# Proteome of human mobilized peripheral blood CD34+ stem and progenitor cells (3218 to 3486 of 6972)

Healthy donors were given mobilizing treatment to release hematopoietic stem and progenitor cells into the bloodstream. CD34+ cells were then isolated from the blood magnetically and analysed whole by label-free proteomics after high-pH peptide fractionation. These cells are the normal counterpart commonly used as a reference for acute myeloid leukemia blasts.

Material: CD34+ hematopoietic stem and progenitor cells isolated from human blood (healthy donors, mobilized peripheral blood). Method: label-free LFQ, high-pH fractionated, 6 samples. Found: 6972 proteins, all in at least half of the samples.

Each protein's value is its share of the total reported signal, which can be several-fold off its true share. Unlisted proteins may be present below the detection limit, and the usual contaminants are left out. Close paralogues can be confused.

  POLR3C DNA-directed RNA polymerase III subunit RPC3  33 ppm
  ZNF622 Cytoplasmic 60S subunit biogenesis factor ZNF622  33 ppm
  TRAPPC6B Trafficking protein particle complex subunit 6B  33 ppm
  ARMCX2 Armadillo repeat-containing X-linked protein 2  33 ppm
  MRPL47 Large ribosomal subunit protein uL29m  33 ppm
  DENND4C DENN domain-containing protein 4C  33 ppm
  GALT Galactose-1-phosphate uridylyltransferase  33 ppm
  AKT1 RAC-alpha serine/threonine-protein kinase  33 ppm
  DDAH1 N(G),N(G)-dimethylarginine dimethylaminohydrolase 1  33 ppm
  FMR1 Fragile X messenger ribonucleoprotein 1  33 ppm
  MRPL46 Large ribosomal subunit protein mL46  33 ppm
  GRK6 G protein-coupled receptor kinase 6  33 ppm
  CTDSPL2 CTD small phosphatase-like protein 2  33 ppm
  EHHADH Peroxisomal bifunctional enzyme  33 ppm
  FUNDC2 FUN14 domain-containing protein 2  33 ppm
  NMD3 60S ribosomal export protein NMD3  33 ppm
  COG4 Conserved oligomeric Golgi complex subunit 4  33 ppm
  VPS45 Vacuolar protein sorting-associated protein 45  33 ppm
  EXOSC1 Exosome complex component CSL4  33 ppm
  SLC27A3 Long-chain fatty acid transport protein 3  33 ppm
  CFDP1 Craniofacial development protein 1  33 ppm
  VPS26C Vacuolar protein sorting-associated protein 26C  33 ppm
  POGLUT3 Protein O-glucosyltransferase 3  33 ppm
  NT5DC1 5'-nucleotidase domain-containing protein 1  33 ppm
  USP36 Ubiquitin carboxyl-terminal hydrolase 36  33 ppm
  MLKL Mixed lineage kinase domain-like protein  33 ppm
  KDM2A Lysine-specific demethylase 2A  32 ppm
  TNRC18 Trinucleotide repeat-containing gene 18 protein  32 ppm
  FAM162A Protein FAM162A  32 ppm
  CCDC88C Protein Daple  32 ppm
  CUSTOS Protein CUSTOS  32 ppm
  NDUFB3 NADH dehydrogenase [ubiquinone] 1 beta subcomplex subunit 3  32 ppm
  BRD7 Bromodomain-containing protein 7  32 ppm
  GMPR GMP reductase 1  32 ppm
  PLS1 Plastin-1  32 ppm
  ZKSCAN1 Zinc finger protein with KRAB and SCAN domains 1  32 ppm
  CWC22 Pre-mRNA-splicing factor CWC22 homolog  32 ppm
  ZNF668 Zinc finger protein 668  32 ppm
  MBD2 Methyl-CpG-binding domain protein 2  32 ppm
  RABL3 Rab-like protein 3  32 ppm
  BRD2 Bromodomain-containing protein 2  32 ppm
  MIF4GD MIF4G domain-containing protein  32 ppm
  MRPL14 Large ribosomal subunit protein uL14m  32 ppm
  FANCI Fanconi anemia group I protein  32 ppm
  CYLD Ubiquitin carboxyl-terminal hydrolase CYLD  32 ppm
  RCOR1 REST corepressor 1  32 ppm
  EZH2 Histone-lysine N-methyltransferase EZH2  32 ppm
  HELZ Probable helicase with zinc finger domain  32 ppm
  IFIT5 Interferon-induced protein with tetratricopeptide repeats 5  32 ppm
  TMF1 TATA element modulatory factor  32 ppm
  NHLRC2 NHL repeat-containing protein 2  32 ppm
  MYO5C Unconventional myosin-Vc  32 ppm
  BLM RecQ-like DNA helicase BLM  32 ppm
  USP3 Ubiquitin carboxyl-terminal hydrolase 3  32 ppm
  EVI2B Protein EVI2B  32 ppm
  TBC1D1 TBC1 domain family member 1  32 ppm
  TMX3 Protein disulfide-isomerase TMX3  32 ppm
  TRIO Triple functional domain protein  32 ppm
  LARP4B La-related protein 4B  32 ppm
  NUCB1 Nucleobindin-1  32 ppm
  SDCBP Syntenin-1  32 ppm
  PHKA2 Phosphorylase b kinase regulatory subunit alpha, liver isoform  32 ppm
  CHD6 Chromodomain-helicase-DNA-binding protein 6  32 ppm
  VPS8 Vacuolar protein sorting-associated protein 8 homolog  32 ppm
  BAG1 BAG family molecular chaperone regulator 1  32 ppm
  RICTOR Rapamycin-insensitive companion of mTOR  32 ppm
  GGA3 ADP-ribosylation factor-binding protein GGA3  32 ppm
  GMPPA Mannose-1-phosphate guanylyltransferase regulatory subunit alpha  32 ppm
  RPTOR Regulatory-associated protein of mTOR  32 ppm
  LRRC57 Leucine-rich repeat-containing protein 57  32 ppm
  TRIM4 E3 ubiquitin-protein ligase TRIM4  32 ppm
  ANK3 Ankyrin-3  32 ppm
  TOR4A Torsin-4A  31 ppm
  TCF25 Ribosome quality control complex subunit TCF25  31 ppm
  USP25 Ubiquitin carboxyl-terminal hydrolase 25  31 ppm
  MRPS27 Small ribosomal subunit protein mS27  31 ppm
  CLPP ATP-dependent Clp protease proteolytic subunit, mitochondrial  31 ppm
  CIAO3 Cytosolic iron-sulfur assembly component 3  31 ppm
  RAB8B Ras-related protein Rab-8B  31 ppm
  ARPC1A Actin-related protein 2/3 complex subunit 1A  31 ppm
  MCAT Malonyl-CoA-acyl carrier protein transacylase, mitochondrial  31 ppm
  MAK16 Protein MAK16 homolog  31 ppm
  CDA Cytidine deaminase  31 ppm
  SHOC2 Leucine-rich repeat protein SHOC-2  31 ppm
  NSMCE1 Non-structural maintenance of chromosomes element 1 homolog  31 ppm
  GPCPD1 Glycerophosphocholine phosphodiesterase GPCPD1  31 ppm
  NR2C2AP Nuclear receptor 2C2-associated protein  31 ppm
  TTF2 Transcription termination factor 2  31 ppm
  SELENOF Selenoprotein F  31 ppm
  BAZ2A Bromodomain adjacent to zinc finger domain protein 2A  31 ppm
  CBX8 Chromobox protein homolog 8  31 ppm
  BRD8 Bromodomain-containing protein 8  31 ppm
  MYH14 Myosin-14  31 ppm
  PRKD2 Serine/threonine-protein kinase D2  31 ppm
  POLDIP2 Polymerase delta-interacting protein 2  31 ppm
  PREB Guanine nucleotide-exchange factor SEC12  31 ppm
  RIPOR1 Rho family-interacting cell polarization regulator 1  31 ppm
  GRWD1 Glutamate-rich WD repeat-containing protein 1  31 ppm
  SYTL1 Synaptotagmin-like protein 1  31 ppm
  TAF6 Transcription initiation factor TFIID subunit 6  31 ppm
  POLR2I DNA-directed RNA polymerase II subunit RPB9  31 ppm
  MOB4 MOB-like protein phocein  31 ppm
  METTL26 Methyltransferase-like 26  31 ppm
  BCKDK Branched-chain alpha-ketoacid dehydrogenase kinase  31 ppm
  SMARCD1 SWI/SNF-related matrix-associated actin-dependent regulator of chromatin subfamily D member 1  31 ppm
  PTPRE Receptor-type tyrosine-protein phosphatase epsilon  31 ppm
  ITGA4 Integrin alpha-4  31 ppm
  VAMP7 Vesicle-associated membrane protein 7  31 ppm
  ARHGAP26 Rho GTPase-activating protein 26  31 ppm
  DNAJC19 Mitochondrial import inner membrane translocase subunit TIM14  31 ppm
  MORF4L1 Mortality factor 4-like protein 1  31 ppm
  TRAM1 Translocating chain-associated membrane protein 1  31 ppm
  DHRS1 Dehydrogenase/reductase SDR family member 1  31 ppm
  DR1 Protein Dr1  31 ppm
  ZFX Zinc finger X-chromosomal protein  31 ppm
  EMSY BRCA2-interacting transcriptional repressor EMSY  31 ppm
  TM9SF3 Transmembrane 9 superfamily member 3  31 ppm
  ZNF146 Zinc finger protein OZF  31 ppm
  DDRGK1 DDRGK domain-containing protein 1  31 ppm
  PTPN2 Tyrosine-protein phosphatase non-receptor type 2  31 ppm
  LEMD2 LEM domain-containing protein 2  31 ppm
  PTGR3 Prostaglandin reductase 3  31 ppm
  CHRAC1 Chromatin accessibility complex protein 1  31 ppm
  FPGT Fucose-1-phosphate guanylyltransferase  31 ppm
  MICALL1 MICAL-like protein 1  31 ppm
  ASCC2 Activating signal cointegrator 1 complex subunit 2  31 ppm
  PSTPIP1 Proline-serine-threonine phosphatase-interacting protein 1  31 ppm
  ATF7IP Activating transcription factor 7-interacting protein 1  31 ppm
  HMG20B SWI/SNF-related matrix-associated actin-dependent regulator of chromatin subfamily E member 1-related  31 ppm
  HIP1R Huntingtin-interacting protein 1-related protein  31 ppm
  SAMD9L Sterile alpha motif domain-containing protein 9-like  31 ppm
  ACTR10 Actin-related protein 10  30 ppm
  PMS2 Mismatch repair endonuclease PMS2  30 ppm
  COMMD2 COMM domain-containing protein 2  30 ppm
  CNOT9 CCR4-NOT transcription complex subunit 9  30 ppm
  TUBB2A Tubulin beta-2A chain  30 ppm
  CRYZL1 Quinone oxidoreductase-like protein 1  30 ppm
  MRPL17 Large ribosomal subunit protein bL17m  30 ppm
  GALNT2 Polypeptide N-acetylgalactosaminyltransferase 2  30 ppm
  SHANK3 SH3 and multiple ankyrin repeat domains protein 3  30 ppm
  ATP5MF ATP synthase F(0) complex subunit f, mitochondrial  30 ppm
  SPIN1 Spindlin-1  30 ppm
  TBC1D10B TBC1 domain family member 10B  30 ppm
  RNF31 E3 ubiquitin-protein ligase RNF31  30 ppm
  LSM1 U6 snRNA-associated Sm-like protein LSm1  30 ppm
  AFDN Afadin  30 ppm
  CAMK2D Calcium/calmodulin-dependent protein kinase type II subunit delta  30 ppm
  SEPTIN3 Neuronal-specific septin-3  30 ppm, found in 5 of 6
  SETMAR Histone-lysine N-methyltransferase SETMAR  30 ppm
  TOE1 Target of EGR1 protein 1  30 ppm
  FIS1 Mitochondrial fission 1 protein  30 ppm
  IRGQ Immunity-related GTPase family Q protein  30 ppm
  VPS51 Vacuolar protein sorting-associated protein 51 homolog  30 ppm
  ACSM3 Acyl-coenzyme A synthetase ACSM3, mitochondrial  30 ppm
  CASP8 Caspase-8  30 ppm
  COG3 Conserved oligomeric Golgi complex subunit 3  30 ppm
  ASF1A Histone chaperone ASF1A  30 ppm
  HMGCS1 Hydroxymethylglutaryl-CoA synthase, cytoplasmic  30 ppm
  ZNF280C Zinc finger protein 280C  30 ppm
  RRP15 RRP15-like protein  30 ppm
  REXO4 RNA exonuclease 4  30 ppm
  MRPL27 Large ribosomal subunit protein bL27m  30 ppm
  HLA-C HLA class I histocompatibility antigen, C alpha chain  30 ppm
  CHMP2B Charged multivesicular body protein 2b  30 ppm
  RBBP9 Serine hydrolase RBBP9  30 ppm
  MRPL3 Large ribosomal subunit protein uL3m  30 ppm
  STXBP5 Syntaxin-binding protein 5  30 ppm
  PALM2AKAP2 PALM2-AKAP2 fusion protein  30 ppm
  TSEN34 tRNA-splicing endonuclease subunit Sen34  30 ppm
  GUCY1B1 Guanylate cyclase soluble subunit beta-1  30 ppm
  ALG2 Alpha-1,3/1,6-mannosyltransferase ALG2  30 ppm
  TRAPPC3 Trafficking protein particle complex subunit 3  30 ppm
  GEMIN4 Gem-associated protein 4  30 ppm
  DNAAF5 Dynein axonemal assembly factor 5  30 ppm
  ACBD5 Acyl-CoA-binding domain-containing protein 5  30 ppm
  PSPH Phosphoserine phosphatase  30 ppm
  SGPL1 Sphingosine-1-phosphate lyase 1  30 ppm
  MRPL48 Large ribosomal subunit protein mL48  30 ppm
  SMARCAD1 SWI/SNF-related matrix-associated actin-dependent regulator of chromatin subfamily A containing DEAD/H box 1  30 ppm
  INIP SOSS complex subunit C  30 ppm
  PUM2 Pumilio homolog 2  30 ppm
  SCPEP1 Retinoid-inducible serine carboxypeptidase  30 ppm
  PNPLA6 Patatin-like phospholipase domain-containing protein 6  30 ppm
  CASP7 Caspase-7  30 ppm
  ANKRD27 Ankyrin repeat domain-containing protein 27  29 ppm
  PRPF38A Pre-mRNA-splicing factor 38A  29 ppm
  EIF4ENIF1 Eukaryotic translation initiation factor 4E transporter  29 ppm
  CDC27 Cell division cycle protein 27 homolog  29 ppm
  CMSS1 Protein CMSS1  29 ppm
  PPFIA1 Liprin-alpha-1  29 ppm
  IBA57 Iron-sulfur cluster assembly factor IBA57, mitochondrial  29 ppm
  ZNF445 Zinc finger protein 445  29 ppm
  N4BP1 NEDD4-binding protein 1  29 ppm
  BCL10 B-cell lymphoma/leukemia 10  29 ppm
  EPM2AIP1 EPM2A-interacting protein 1  29 ppm
  DENND3 DENN domain-containing protein 3  29 ppm
  RRAGC Ras-related GTP-binding protein C  29 ppm
  GTF2H4 General transcription factor IIH subunit 4  29 ppm
  M6PR Cation-dependent mannose-6-phosphate receptor  29 ppm
  MGLL Monoglyceride lipase  29 ppm
  CDK2 Cyclin-dependent kinase 2  29 ppm
  GIMAP7 GTPase IMAP family member 7  29 ppm
  AK1 Adenylate kinase isoenzyme 1  29 ppm
  AAMDC Mth938 domain-containing protein  29 ppm
  SSR3 Translocon-associated protein subunit gamma  29 ppm
  RPL36AL Ribosomal protein eL42-like  29 ppm, found in 5 of 6
  FCN1 Ficolin-1  29 ppm
  SS18 Protein SSXT  29 ppm
  SLC16A3 Monocarboxylate transporter 4  29 ppm
  ZNF316 Zinc finger protein 316  29 ppm
  MLYCD Malonyl-CoA decarboxylase, mitochondrial  29 ppm
  POM121C Nuclear envelope pore membrane protein POM 121C  29 ppm
  FNBP4 Formin-binding protein 4  29 ppm
  TM9SF4 Transmembrane 9 superfamily member 4  29 ppm
  ERCC3 General transcription and DNA repair factor IIH helicase/translocase subunit XPB  29 ppm
  SRFBP1 Serum response factor-binding protein 1  29 ppm
  INTS12 Integrator complex subunit 12  29 ppm
  PTP4A2 Protein tyrosine phosphatase type IVA 2  29 ppm
  FUCA1 Tissue alpha-L-fucosidase  29 ppm
  CCDC51 Mitochondrial potassium channel  29 ppm
  GNL2 Nucleolar GTP-binding protein 2  29 ppm
  INTS6 Integrator complex subunit 6  29 ppm
  GALNT1 Polypeptide N-acetylgalactosaminyltransferase 1  29 ppm
  TOMM20 Mitochondrial import receptor subunit TOM20 homolog  29 ppm
  NUDT1 Oxidized purine nucleoside triphosphate hydrolase  29 ppm
  NIP7 60S ribosome subunit biogenesis protein NIP7 homolog  29 ppm
  DIS3L2 DIS3-like exonuclease 2  29 ppm
  CLCC1 Chloride channel CLIC-like protein 1  29 ppm
  ATXN3 Ataxin-3  29 ppm
  WDR89 WD repeat-containing protein 89  29 ppm
  MANBA Beta-mannosidase  29 ppm
  CHMP5 Charged multivesicular body protein 5  29 ppm
  VPS72 Vacuolar protein sorting-associated protein 72 homolog  29 ppm
  SLC25A20 Mitochondrial carnitine/acylcarnitine carrier protein  29 ppm
  CELF1 CUGBP Elav-like family member 1  29 ppm
  MAP4K1 Mitogen-activated protein kinase kinase kinase kinase 1  29 ppm
  DEPTOR DEP domain-containing mTOR-interacting protein  29 ppm
  AKAP11 A-kinase anchor protein 11  29 ppm
  C11orf98 Uncharacterized protein C11orf98  29 ppm
  MRPL52 Large ribosomal subunit protein mL52  29 ppm
  TADA3 Transcriptional adapter 3  29 ppm
  NTAN1 Protein N-terminal asparagine amidohydrolase  29 ppm
  SAP130 Histone deacetylase complex subunit SAP130  29 ppm
  RMDN3 Regulator of microtubule dynamics protein 3  29 ppm
  TCF3 Transcription factor E2-alpha  29 ppm
  SARDH Sarcosine dehydrogenase, mitochondrial  29 ppm
  MX2 Interferon-induced GTP-binding protein Mx2  29 ppm
  ZNF768 Zinc finger protein 768  29 ppm
  AFG2A ATPase family gene 2 protein homolog A  29 ppm
  NFXL1 NF-X1-type zinc finger protein NFXL1  29 ppm
  MMAB Corrinoid adenosyltransferase MMAB  29 ppm
  MIPEP Mitochondrial intermediate peptidase  29 ppm
  CD38 ADP-ribosyl cyclase/cyclic ADP-ribose hydrolase 1  29 ppm
  SRGAP2/SRGAP2C SLIT-ROBO Rho GTPase-activating protein 2  29 ppm
  CD47 Leukocyte surface antigen CD47  28 ppm
  ARAF Serine/threonine-protein kinase A-Raf  28 ppm
  WRAP73 WD repeat-containing protein WRAP73  28 ppm, found in 4 of 6
  SMC1B Structural maintenance of chromosomes protein 1B  28 ppm
  SEL1L Protein sel-1 homolog 1  28 ppm
  CDK13 Cyclin-dependent kinase 13  28 ppm
  WIPI2 WD repeat domain phosphoinositide-interacting protein 2  28 ppm
  SLFN11 Schlafen family member 11  28 ppm
  LYRM4 LYR motif-containing protein 4  28 ppm
  MTPAP Poly(A) RNA polymerase, mitochondrial  28 ppm
  NCOA2 Nuclear receptor coactivator 2  28 ppm
  MAP4K4 Mitogen-activated protein kinase kinase kinase kinase 4  28 ppm
  EPN1 Epsin-1  28 ppm
  SORL1 Sortilin-related receptor  28 ppm
  NT5C 5'(3')-deoxyribonucleotidase, cytosolic type  28 ppm